Title: SAOUHSC_01832 (Aminotran_5 domain-containing protein), Staphylococcus aureus [Q2FXK2]

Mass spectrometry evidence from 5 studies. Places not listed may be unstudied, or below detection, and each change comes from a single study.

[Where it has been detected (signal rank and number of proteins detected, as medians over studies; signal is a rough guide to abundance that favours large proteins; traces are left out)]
- cultured cells  no. 680 of 1300 (3 studies, 330 to 830)

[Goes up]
- A549 cell infection environment vs TSB medium — ciprofloxacin-resistant Staphylococcus aureus (strain NCTC 8325 background) — 7.6-fold (n=3)
- A549 cell infection environment vs TSB medium — ciprofloxacin-sensitive Staphylococcus aureus (strain NCTC 8325 background) — 2.7-fold (n=3)
- 3.13 µM I16 vs DMSO, exponential phase — Staphylococcus aureus NCTC 8325 cultures in exponential growth phase — 1.6-fold (n=3)

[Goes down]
- ciprofloxacin-resistant vs ciprofloxacin-sensitive strain, both in TSB medium — ciprofloxacin-resistant Staphylococcus aureus (strain NCTC 8325 background) vs ciprofloxacin-sensitive Staphylococcus aureus (strain NCTC 8325 background) — 3.6-fold (n=3)
- monensin-resistant mutant 1 vs susceptible parent strain — Staphylococcus aureus USA300 JE2 strains grown in Mueller-Hinton broth — 1.6-fold (n=2)
- monensin-resistant mutant 2 vs susceptible parent strain — Staphylococcus aureus USA300 JE2 strains grown in Mueller-Hinton broth — 1.4-fold (n=2)
- monensin-resistant mutant 3 vs susceptible parent strain — Staphylococcus aureus USA300 JE2 strains grown in Mueller-Hinton broth — 1.6-fold (n=2)
- monensin-resistant mutant 4 vs susceptible parent strain — Staphylococcus aureus USA300 JE2 strains grown in Mueller-Hinton broth — 1.5-fold (n=2)
- TiO2 nanotube surface vs plain 3D-printed titanium surface — Staphylococcus aureus NCTC 8325 bacteria adhered to 3D-printed Ti-6Al-4V ELI surfaces for 8 h — 1.6-fold (n=3)